XIRP1 (Xin actin-binding repeat-containing protein 1) in Homo sapiens [Q702N8]

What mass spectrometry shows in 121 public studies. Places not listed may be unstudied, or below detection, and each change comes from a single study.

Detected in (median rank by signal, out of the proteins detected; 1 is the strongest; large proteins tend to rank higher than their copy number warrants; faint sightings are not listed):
heart left ventricle: #95 of 3100 (5 studies, 44 to 370)
iPSC-derived cardiac cells: #150 of 6800 (1 study)
iPSC-derived cardiomyocytes: #130 of 4600 (6 studies, 16 to 3700)
skull: #140 of 5100 (1 study)
left atrial appendage: #96 of 2200 (1 study)
vertebra: #220 of 5700 (1 study)
cardiac organoids: #220 of 5200 (2 studies, 150 to 290)
right atrium: #250 of 5200 (2 studies, 150 to 340)
interventricular septum: #280 of 5400 (1 study)
type 1 skeletal muscle fibers: #170 of 1900 (1 study)
left ventricle: #280 of 5000 (5 studies, 81 to 430)
left atrium: #340 of 5300 (1 study)
vertebra bone marrow: #340 of 5400 (1 study)
skeletal muscle fibers: #240 of 2200 (7 studies, 160 to 600)
pelvis: #390 of 5400 (1 study)
type 2 skeletal muscle fibers: #230 of 1900 (1 study)
stem cell-derived cardiomyocyte aggregates: #350 of 4000 (1 study)
iPSC-derived cardioids: #390 of 4600 (1 study)
heart: #340 of 2800 (5 studies, 130 to 780)
left ventricle myocardium: #340 of 2700 (3 studies, 160 to 1100)
soleus muscle: #460 of 4700 (2 studies, 360 to 570)
pelvis bone marrow: #550 of 5500 (1 study)
cardiac microtissue: #430 of 3300 (1 study)
skeletal muscle: #340 of 2000 (16 studies, middle half 260 to 470)
myocardium: #430 of 2800 (1 study)
muscle-tendon tissue: #550 of 3000 (1 study)
right atrial appendage: #690 of 3900 (1 study)
THP-1 macrophages (Homo sapiens with Vaccinia virus): #960 of 7200 (1 study)
skull bone marrow: #890 of 4300 (1 study)
iPSC-derived myoblasts: #1100 of 5700 (1 study)
right ventricle myocardium: #940 of 2600 (1 study)
myotubes: #1200 of 3700 (2 studies, 230 to 2100)
head and neck squamous cell carcinoma tumor: #2000 of 9200 (1 study)
monocyte-derived macrophages: #1700 of 5800 (3 studies, 1600 to 2300)
synovial fibroblasts: #1000 of 2200 (1 study)
myoblasts (Homo sapiens with Zika virus): #1300 of 3300 (1 study)
myoblasts: #1300 of 3400 (1 study)
skeletal muscle myotubes: #1400 of 3300 (1 study)
WI-38 cells: #1300 of 2500 (1 study)
mitral valve: #1100 of 1900 (2 studies, 540 to 1700)
outer annulus fibrosus: #1000 of 1500 (1 study)
THP-1 macrophages: #1800 of 4900 (5 studies, 910 to 3200)
oral squamous cell carcinoma: #1900 of 4600 (1 study)
tumor: #2300 of 6200 (1 study)
pancreatic neuroendocrine neoplasm: #2600 of 7000 (1 study)
colorectal tumor: #3900 of 10000 (1 study)
Merkel cell carcinoma xenograft tumor (Homo sapiens with Mus musculus): #4100 of 11000 (1 study)
macrophages: #2500 of 3900 (1 study)
MRC-5 cells (Homo sapiens with Simian adenovirus Y25 with Severe acute respiratory syndrome coronavirus 2): #3600 of 5900 (1 study)
MD55A3 cells: #4300 of 7700 (1 study)
midbrain organoids: #4000 of 6300 (1 study)
granulosa cells: #3800 of 5700 (1 study)
PANC-1 cells: #4700 of 8600 (1 study)
valve interstitial cells: #4500 of 7600 (1 study)
melanoma: #4600 of 7300 (1 study)
liver metastasis: #4700 of 7000 (1 study)
K562 cells: #5300 of 8300 (2 studies, 5200 to 5500)

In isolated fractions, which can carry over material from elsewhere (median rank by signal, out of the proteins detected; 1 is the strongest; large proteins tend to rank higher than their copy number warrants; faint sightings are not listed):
myotubes, culture medium: #79 of 2500 (1 study)
U2OS cells, chromatin: #290 of 4400 (2 studies, 280 to 310)
MCF-12F cells, mitochondria: #400 of 2100 (1 study)
glioblastoma cells, mitochondria-associated membranes: #1800 of 7500 (1 study)

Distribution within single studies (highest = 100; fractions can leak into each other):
autonomic ganglia cancer cell lines 100, bone cancer cell lines 87, soft tissue cancer cell lines 67, pancreas cancer cell lines 51, down to biliary tract cancer cell lines 26
LC4-1 cells 100, COG-LL-355h cells 46, COG-LL-356h cells 45, TALL-104 cells 40, down to DND-41 cells 18

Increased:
simulated microgravity vs gravity control, 28 days of osteogenic differentiation [human bone marrow stromal cells expanded in culture and differentiated toward osteoblasts]: 5-fold (n=3)
testosterone, follistatin and myokine cocktail combined vs untreated [human embryonic stem cell-derived skeletal muscle myotubes (GENEA016 line) differentiated in culture]: 1.8-fold (n=3)
follistatin vs untreated [human embryonic stem cell-derived skeletal muscle myotubes (GENEA016 line) differentiated in culture]: 2.2-fold (n=3)
vaccinia virus 18 h vs 18 h mock [human HFFF-TERT fibroblasts]: 1.5-fold (n=3)
replicative senescence vs proliferative [human IMR90 lung fibroblasts]: 1.7-fold (n=4)
replicative senescence vs proliferative, both treated with 8 uM Bortezomib for 4 h [human IMR90 lung fibroblasts]: 2.1-fold (n=4)
day 1 vs day 0 of neuronal differentiation [H9 human embryonic stem cells differentiating into induced neurons by NGN2 induction]: 3.6-fold (n=2)
day 2 vs day 0 of neuronal differentiation [H9 human embryonic stem cells differentiating into induced neurons by NGN2 induction]: 11-fold (n=2)
day 4 vs day 0 of neuronal differentiation [H9 human embryonic stem cells differentiating into induced neurons by NGN2 induction]: 7.4-fold (n=2)
day 6 vs day 0 of neuronal differentiation [H9 human embryonic stem cells differentiating into induced neurons by NGN2 induction]: 3.5-fold (n=2); this study has 3 more such comparisons
day 60 vs day 5 of maturation, wild type [human iPSC-derived cardiomyocytes]: 190-fold (n=3)
day 60 vs day 5 of maturation, cTnC D65A mutant [human iPSC-derived cardiomyocytes]: 15-fold (n=3)
day 3 of neuronal differentiation vs undifferentiated iPSCs [human KOLF2.1J iPSCs differentiated into neurons in culture]: quantified only in day 3 (n=5)
differentiation day 2 (48 h) vs proliferating myoblasts (day -1) [immortalized human KM155C25 skeletal muscle satellite cells]: 2.2-fold (n=3)
differentiation day 3 (72 h) vs proliferating myoblasts (day -1) [immortalized human KM155C25 skeletal muscle satellite cells]: 4.5-fold (n=3)
differentiation day 4 (96 h) vs proliferating myoblasts (day -1) [immortalized human KM155C25 skeletal muscle satellite cells]: 5-fold (n=3)
aortic valve stenosis vs mitral valve regurgitation [left ventricular myocardial tissue of human adults]: 1.6-fold (n=17)
PMA (96 h) vs untreated [human MO3.13 oligodendroglial cell line]: 18-fold (n=3)
PMA vs untreated [human MO3.13 oligodendroglial cell line]: 210-fold (n=3)
CAF-induced MDSC vs immature dendritic cells [monocyte-derived myeloid cells from healthy human blood donors]: quantified only in CAF-induced MDSC (n=3)
differentiation medium vs proliferation medium [immortalized human skeletal muscle cells (7304.1 line) in differentiation medium vs immortalized human skeletal muscle cells (7304.1 line) in proliferation medium]: quantified only in differentiated control (n=3)
IGF1 supplementation vs none, day 3 of differentiation [primary human myotubes differentiated in culture from skeletal muscle myoblasts in serum-free medium]: 1.8-fold (n=4)
day 10 vs day 1 of differentiation, without IGF1 [primary human myotubes differentiated in culture from skeletal muscle myoblasts in serum-free medium]: 4.1-fold (n=4)
day 10 vs day 1 of differentiation, with IGF1 [primary human myotubes differentiated in culture from skeletal muscle myoblasts in serum-free medium]: 4-fold (n=4)
12 h after enzymatic dissociation vs undissociated monolayer [human induced pluripotent stem cell-derived retinal pigment epithelium monolayers]: 1.7-fold (n=3)
after vs before 4 weeks of resistance training [pooled Type II muscle fibres from vastus lateralis of young men in the resistance training group]: 1.6-fold (n=9)
heat-inactivated MVA (12 h) vs mock-infected (12 h) [PMA-differentiated human THP-1 macrophages]: 1.4-fold (n=2)
prostratin vs untreated [human U1 promonocytic cells latently infected with HIV-1]: 2.8-fold (n=3)
DON plus prostratin vs untreated [human U1 promonocytic cells latently infected with HIV-1]: 1.8-fold (n=3)
DON plus prostratin vs untreated [human U937 promonocytic cells]: 1.4-fold (n=3)

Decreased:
day 5 vs day 3 of doxycycline-induced NGN3 differentiation [human NGN3-inducible iPSC-derived neurons (NGN3m line) differentiated in culture]: quantified only in Day 3 (n=3)
RNF19B activation vs non-targeting control, both after CTL019 CAR-T cells [human JeKo-1 mantle cell lymphoma cells with CRISPR activation]: 2.3-fold (n=3)
M2c (M-CSF, then IL-10) vs M1 (GM-CSF, then LPS and IFN-γ) [primary human monocyte-derived macrophages differentiated in vitro from blood CD14+ monocytes]: quantified only in M1 (n=4)
8 weeks of resistance training vs before training, type II fibers [pooled type II muscle fibers from skeletal muscle of men]: 1.7-fold (n=12)
2-bromopalmitate vs DMSO vehicle [PMA-differentiated human THP-1 macrophages stimulated with LPS and IFNγ for 3 h]: 1.6-fold (n=3)

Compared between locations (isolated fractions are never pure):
membrane/organelle fraction vs cytosol, resting cells [Homo sapiens CD4+ T cells]: 3.8-fold lower (n=3)
PC3 vs 22RV1 cells, both vehicle controls in full medium [Homo sapiens]: 2.1-fold lower (n=2)
fast-twitch vs slow-twitch fibers, before training [Homo sapiens skeletal muscle fibers]: 1.8-fold lower (n=5)
skull vs pelvis [Homo sapiens]: 2.4-fold higher (n=15)
type 2 vs type 1 fibres, before training [Homo sapiens]: 1.7-fold lower (n=5)

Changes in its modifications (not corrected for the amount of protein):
S1296 phosphorylation (Q702N8): advanced heart failure vs non-failing control [left ventricle myocardium of adult humans]: 2.3-fold higher (n=8)
S1349 phosphorylation (Q702N8): advanced heart failure vs non-failing control [left ventricle myocardium of adult humans]: 2.7-fold higher (n=8)
S1669 phosphorylation (Q702N8): advanced heart failure vs non-failing control [left ventricle myocardium of adult humans]: 2-fold higher (n=8)
S1739 phosphorylation (Q702N8): advanced heart failure vs non-failing control [left ventricle myocardium of adult humans]: 2-fold higher (n=8)
S208 phosphorylation (Q702N8): advanced heart failure vs non-failing control [left ventricle myocardium of adult humans]: 1.6-fold lower (n=8)
S295 phosphorylation (Q702N8): 10% serum (10 min) vs untreated [human cardiac myocytes (HCM) in culture]: 2.5-fold higher (n=4)
S481 phosphorylation (Q702N8): advanced heart failure vs non-failing control [left ventricle myocardium of adult humans]: 1.9-fold higher (n=8)
S529 phosphorylation (Q702N8): advanced heart failure vs non-failing control [left ventricle myocardium of adult humans]: 1.8-fold higher (n=8)
S684 phosphorylation (Q702N8): advanced heart failure vs non-failing control [left ventricle myocardium of adult humans]: 1.6-fold higher (n=8)